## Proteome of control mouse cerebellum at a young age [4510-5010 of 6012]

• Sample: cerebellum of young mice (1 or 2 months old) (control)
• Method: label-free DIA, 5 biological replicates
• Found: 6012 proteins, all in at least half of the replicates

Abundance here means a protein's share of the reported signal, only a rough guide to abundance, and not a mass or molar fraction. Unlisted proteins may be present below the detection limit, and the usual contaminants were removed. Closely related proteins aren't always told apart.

gene	share (ppm)	detected_in
Gnl3l	12	5/5
Man2b1	12	5/5
Ica1	12	5/5
Golph3	12	5/5
Mad1l1	12	5/5
Phf2	12	5/5
Fbxo3	12	5/5
Ireb2	12	5/5
Hbs1l	12	5/5
Pgap1	12	5/5
Gca	12	5/5
Tagln2	12	5/5
Hemk2	12	5/5
Cert1	12	5/5
Osbpl10	12	5/5
Rab37	12	5/5
Parvb	12	5/5
Mapk8ip2	12	5/5
Ldah	12	5/5
Epm2a	12	5/5
Lmtk2	12	5/5
Ece1	12	5/5
Dpep1	12	4/5
Ints1	12	5/5
Ctso	12	5/5
Sirt3	12	5/5
Csnk1g2	12	5/5
Magee1	12	5/5
Nars2	12	5/5
Gtf2b	12	5/5
Mapkapk2	12	5/5
Kcnj12	12	5/5
Thoc1	12	4/5
Prrt3	12	5/5
Usp11	12	5/5
Sec11c	12	5/5
Ythdc2	12	5/5
Pdk1	12	5/5
Mcee	12	5/5
Rmc1	12	5/5
Zfpm2	12	5/5
Exoc6	12	5/5
Nfic	12	5/5
Qprt	12	5/5
Lyrm7	12	5/5
Gstm2	12	5/5
Amot	12	5/5
Tm9sf2	12	5/5
Zic1	12	5/5
Phf14	12	5/5
Zc3hc1	12	5/5
Mrpl27	12	5/5
Ramac	12	5/5
Tmem41a	12	5/5
Toe1	12	5/5
Stx1a	12	5/5
Rpl29	12	5/5
Ttc39b	12	5/5
Trabd	12	5/5
Hdac4	12	5/5
Gabarapl1	12	5/5
Mtmr3	12	5/5
Tbc1d9	12	5/5
Smg7	12	5/5
Stmn3	12	5/5
Dhx8	12	5/5
Golga3	12	5/5
Nat8l	12	5/5
Rab13	12	5/5
Clec16a	11	5/5
Phf6	11	5/5
Itgam	11	5/5
Gdap2	11	5/5
Rabep2	11	5/5
Rab34	11	5/5
Trak1	11	4/5
Gatb	11	5/5
Pold1	11	5/5
Dnaaf5	11	5/5
Xpo4	11	5/5
Ttc38	11	5/5
Cxxc1	11	5/5
Mrps18b	11	5/5
Luc7l3	11	5/5
Rufy2	11	5/5
Ddo	11	5/5
Tfap2a	11	4/5
Parva	11	5/5
Tab1	11	5/5
Cnpy4	11	5/5
Mrpl20	11	5/5
Nck2	11	5/5
Tprn	11	5/5
Rell2	11	5/5
Slc12a6	11	5/5
Lztr1	11	5/5
Rmnd5a	11	5/5
Dgkd	11	5/5
Panx2	11	5/5
Sdf4	11	5/5
Trmt9b	11	5/5
Cdk4	11	5/5
Abca9	11	5/5
Tenm1	11	5/5
Fbxl4	11	5/5
Fgd4	11	5/5
Acot1	11	5/5
Pigk	11	5/5
Asb13	11	4/5
Clk3	11	5/5
Synm	11	5/5
Impa2	11	4/5
Smarcc1	11	5/5
Usp20	11	5/5
Hace1	11	5/5
Ttc9c	11	5/5
Bnip3	11	5/5
Palld	11	5/5
Tmem151b	11	5/5
Cep97	11	5/5
Mark4	11	5/5
Rnf185	11	5/5
Cwc22	11	5/5
Tmem132a	11	5/5
Il1rapl1	11	5/5
Pdcd11	11	5/5
Wdr91	11	5/5
Cog4	11	5/5
Vwa7	11	5/5
Ttpal	11	5/5
Bfar	11	5/5
Rictor	11	5/5
Epb41l4b	11	5/5
Peak1	11	5/5
Mapk8ip1	11	5/5
Borcs7	11	5/5
Iba57	11	5/5
Ddx41	11	5/5
Rpp30	11	5/5
Eef1e1	11	5/5
Rab24	11	5/5
Mapda	11	5/5
Mrpl32	11	5/5
Map3k12	11	5/5
Eif2d	11	4/5
Trmt5	11	5/5
Rcan3	11	5/5
Gtpbp4	11	5/5
Cnksr3	11	5/5
Rrs1	11	3/5
Fez2	11	5/5
Rif1	11	5/5
Grk6	11	5/5
Reps2	11	5/5
Dap3	11	5/5
Fbxo4	11	5/5
Dis3l2	11	5/5
Cstf2	11	5/5
Itih4	11	5/5
Ubp1	11	5/5
Znf532	11	5/5
Hm13	11	5/5
Smarcd3	11	4/5
Rabl3	11	4/5
Tspan2	11	5/5
Mta3	11	5/5
Gtf3c5	11	5/5
Napepld	11	5/5
Pelp1	11	5/5
Slc35b2	11	5/5
Serac1	11	5/5
Armh3	11	5/5
Taok3	11	5/5
Mrpl2	11	5/5
Kirrel3	11	5/5
Tbc1d25	11	5/5
Rnf213	11	5/5
Slc22a23	11	4/5
Dstyk	11	5/5
Ulk1	11	5/5
Plxdc1	11	5/5
Ppp2r2c	11	5/5
Kat8	11	5/5
Ncor2	11	5/5
Mrpl16	11	5/5
Coq3	11	5/5
Lzic	11	5/5
Ryr1	11	4/5
Mrps7	11	5/5
Serpinf2	11	5/5
Ccdc6	10	5/5
Pus7	10	5/5
Crot	10	5/5
Sipa1l1	10	5/5
Pik3ip1	10	5/5
Ntpcr	10	5/5
Ahsa2	10	5/5
Scn8a	10	5/5
IntS13	10	5/5
Wtap	10	5/5
Taf9	10	5/5
Ppp1r37	10	5/5
Rbm12b2	10	5/5
Map3k4	10	5/5
Nipbl	10	5/5
Tp53rkb	10	5/5
Arhgef17	10	5/5
Slc7a14	10	5/5
Frmd4a	10	5/5
Traf7	10	5/5
Zzef1	10	5/5
Mrpl1	10	5/5
Arhgap17	10	5/5
Map4k2	10	5/5
Cog5	10	5/5
Cd93	10	5/5
Fam20b	10	5/5
Mpp7	10	5/5
Cdk12	10	5/5
Prmt3	10	5/5
Alpl	10	5/5
Setdb1	10	5/5
Cd47	10	5/5
Mrpl23	10	5/5
Minpp1	10	5/5
Anapc2	10	5/5
Dhps	10	5/5
Focad	10	5/5
Oxnad1	10	5/5
Fkbp10	10	5/5
Dcp2	10	5/5
Ube4b	10	5/5
Dnaaf9	10	5/5
Trpc3	10	4/5
Ctu2	10	5/5
Smg1	10	5/5
Ocln	10	5/5
Fbxo7	10	5/5
Bicd2	10	5/5
Lamp2	10	5/5
Brinp1	10	5/5
Pcbp4	10	5/5
Sfswap	10	5/5
Syt11	10	5/5
Rere	10	5/5
Tulp3	10	5/5
Trim62	10	5/5
Dner	10	5/5
Herc2	10	5/5
Nup50	10	5/5
Alkbh7	10	5/5
Castor2	10	5/5
Cdh13	10	5/5
Specc1l	10	5/5
Dnajb11	10	5/5
Q922M7	10	5/5
H6pd	10	5/5
Nop10	10	5/5
Shprh	9.9	5/5
Dmap1	9.9	5/5
Nfrkb	9.9	3/5
Snx25	9.9	5/5
Sdhaf2	9.9	5/5
Nyap1	9.9	5/5
Akap8	9.9	5/5
Mrps30	9.9	5/5
Nf2	9.9	5/5
Ivns1abp	9.9	5/5
Tnks	9.9	5/5
Ogfod1	9.9	5/5
Fndc3a	9.9	5/5
Rbm27	9.9	5/5
Esam	9.9	5/5
Cdc123	9.8	5/5
Lamtor5	9.8	5/5
Mtr	9.8	5/5
Stk10	9.8	5/5
Kcnk3	9.8	4/5
B4galnt1	9.8	5/5
Unc5b	9.8	5/5
Cbx7	9.8	4/5
Tdrd7	9.8	5/5
C1qc	9.8	5/5
Sema4g	9.8	5/5
Unc45a	9.8	5/5
Glrx2	9.8	5/5
Dennd4c	9.7	5/5
Pip4p2	9.7	5/5
Ppp1r10	9.7	5/5
Stat2	9.7	4/5
Wipf3	9.7	5/5
Hdac1	9.7	5/5
Cmc1	9.7	5/5
Pdlim4	9.7	5/5
Nsdhl	9.7	5/5
Smc5	9.7	5/5
Kif1b	9.7	5/5
Pcdhb18	9.7	4/5
Sts	9.7	5/5
Ubac1	9.7	5/5
Thoc6	9.7	5/5
Dnttip2	9.7	5/5
Adam17	9.7	3/5
Exph5	9.6	5/5
Cavin3	9.6	5/5
Pptc7	9.6	5/5
Tmcc3	9.6	5/5
Grk3	9.6	5/5
Elmod1	9.6	5/5
Myo1e	9.6	5/5
Sntb1	9.6	5/5
Ptprf	9.6	5/5
Spred2	9.6	5/5
Sdsl	9.6	5/5
Trip12	9.6	5/5
Mrpl19	9.6	5/5
Zcchc8	9.6	5/5
Eif3k	9.5	5/5
Cnot6l	9.5	4/5
Capn7	9.5	5/5
Kdm1a	9.5	5/5
Lrfn1	9.5	5/5
Kank4	9.5	5/5
Dpf3	9.5	5/5
Slx9	9.5	5/5
Dvl1	9.5	5/5
Cpeb2	9.5	5/5
Cyp20a1	9.5	5/5
Prag1	9.5	5/5
Slc4a2	9.5	5/5
Cbl	9.5	5/5
Spns1	9.5	5/5
Pkp3	9.4	5/5
Nat10	9.4	5/5
Apod	9.4	5/5
Larp4b	9.4	5/5
Nfkb1	9.4	5/5
Klhl9	9.4	5/5
Enpp4	9.4	5/5
Trim33	9.4	5/5
Adissp	9.4	5/5
Raf1	9.4	5/5
Slc25a36	9.4	5/5
Pard3	9.3	5/5
Nxt2	9.3	5/5
Zc3hav1	9.3	5/5
Ppp4r2	9.3	5/5
Dnajc8	9.3	5/5
Syf2	9.3	5/5
Taf1	9.3	5/5
Lyplal1	9.3	5/5
Zpr1	9.3	4/5
Scd2	9.3	5/5
Ergic2	9.3	5/5
Acot8	9.2	5/5
Fbxo38	9.2	5/5
Mief1	9.2	5/5
Dym	9.2	4/5
Nrbf2	9.2	4/5
Wdr43	9.2	5/5
Ttc39c	9.2	5/5
Nol6	9.2	5/5
Ints7	9.2	4/5
En2	9.2	5/5
Med23	9.2	5/5
Tbce	9.2	5/5
Qtrt2	9.2	5/5
P4ha1	9.2	5/5
Dhx29	9.2	5/5
Ccnk	9.2	5/5
Jund	9.2	5/5
Ube2f	9.2	5/5
Nde1	9.1	4/5
Tnip1	9.1	4/5
Slc25a40	9.1	5/5
Sil1	9.1	3/5
Lzts2	9.1	3/5
Rgs3	9.1	5/5
Parl	9.1	5/5
P2rx4	9.1	5/5
Fcho2	9.1	5/5
Mrpl11	9.1	5/5
Cobll1	9.1	5/5
Echdc3	9	5/5
Sbno1	9	5/5
Dnajc27	9	5/5
Cdk14	9	5/5
Mbnl3/Mbnl1	9	5/5
Sh3bgrl2	9	5/5
Nop16	9	5/5
Wapl	9	5/5
Megf8	9	5/5
N4bp1	8.9	5/5
Tnrc6a	8.9	5/5
Lurap1	8.9	5/5
Ttc5	8.9	5/5
Ddr1	8.9	5/5
Armcx1	8.9	5/5
Ca10	8.9	5/5
Ahctf1	8.9	5/5
Rbm33	8.9	5/5
Cacna1e	8.9	5/5
Uhrf2	8.9	5/5
Pals1	8.8	5/5
Camta1	8.8	5/5
Dnajc4	8.8	5/5
Jakmip3	8.8	5/5
Clcc1	8.8	5/5
Cav1	8.8	5/5
Arhgef6	8.8	5/5
Rpusd2	8.8	5/5
Prnp	8.8	5/5
Rock1	8.8	5/5
Snx13	8.8	5/5
Vwa1	8.8	5/5
Galnt2	8.8	5/5
Pex1	8.8	4/5
Med28	8.7	5/5
Eif3g	8.7	5/5
Aff4	8.7	5/5
Gmeb1	8.7	5/5
Ctu1	8.7	5/5
Pigt	8.7	5/5
Rpp25l	8.7	5/5
Fyco1	8.7	5/5
Palmd	8.7	5/5
Dock5	8.7	5/5
Agt	8.7	5/5
Dzank1	8.6	5/5
Ddx39a	8.6	5/5
Mtrf1l	8.6	5/5
Pam	8.6	5/5
Rasa2	8.6	5/5
Cox7a2l	8.6	5/5
Marchf5	8.6	5/5
Cybc1	8.6	4/5
Mid2	8.6	4/5
Arhgef18	8.6	5/5
Man2a2	8.6	5/5
Fam91a1	8.6	5/5
Naa80	8.6	5/5
Zc3h11a	8.6	5/5
Mb21d2	8.5	5/5
Tbc1d10a	8.5	5/5
Mtmr6	8.5	5/5
Aktip	8.5	5/5
Slc6a8	8.5	5/5
Map9	8.5	5/5
Rab11fip2	8.5	5/5
Akap1	8.5	5/5
Rbm15b	8.5	5/5
Gdpgp1	8.5	5/5
Gabpb1	8.5	5/5
Rrp12	8.5	5/5
Ldlr	8.5	5/5
Rell1	8.5	5/5
Rpusd3	8.5	5/5
Cpd	8.5	5/5
Cmc4	8.5	4/5
Dennd1a	8.4	5/5
Dpp9	8.4	5/5
Srpk1	8.4	5/5
Cdkal1	8.4	5/5
Psmd10	8.4	5/5
Rlig1	8.4	5/5
Slitrk2	8.4	5/5
Med9	8.4	5/5
Dock11	8.4	5/5
Unc5c	8.4	5/5
Dop1b	8.4	5/5
Aldh1a2	8.4	5/5
Mtmr10	8.4	5/5
Irf2bp2	8.4	5/5
Rps6ka4	8.4	5/5
Rnf25	8.4	5/5
Reep6	8.4	5/5
Atg5	8.4	5/5
Pex14	8.4	5/5
Slc38a2	8.4	5/5
Ttbk1	8.4	5/5
Dnajc2	8.3	5/5
Rcan2	8.3	5/5
Dnajb1	8.3	5/5
Pogz	8.3	5/5
Kiaa0319l	8.3	5/5
Slc6a7	8.3	5/5
Fam107a	8.3	5/5
Cacna1c	8.3	5/5
Lifr	8.3	5/5
Q3TQI7	8.3	5/5
Meaf6	8.3	4/5
Sin3b	8.3	5/5
Med1	8.3	5/5
Wwp1	8.3	5/5
Ercc2	8.3	5/5
Safb2	8.3	5/5
Matn4	8.3	5/5
Mfge8	8.3	5/5
Slc25a16	8.2	5/5
Hpf1	8.2	5/5
Chka	8.2	4/5